# CELE_Y104H12D.3 sphinganine-1-phosphate aldolase, Caenorhabditis elegans [Q966E7]

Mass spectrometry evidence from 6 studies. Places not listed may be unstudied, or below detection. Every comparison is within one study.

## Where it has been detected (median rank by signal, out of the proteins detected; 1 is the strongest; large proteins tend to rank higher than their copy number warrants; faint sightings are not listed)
dauer larva: rank 1300 of 3100 (1 study)
young adult: rank 2100 of 5400 (1 study)
whole organism: rank 2200 of 4100 (2 studies, 1800 to 2600)
whole body: rank 2700 of 4900 (2 studies, 2200 to 3100)

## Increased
whole adult C. elegans worms; day 15 vs day 1 of adulthood, wild type: 1.7× (n=4)

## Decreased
whole daf-2(e1370) mutant Caenorhabditis elegans larvae; L3 larvae (exiting dauer) vs dauer larvae: 5.4× (n=3)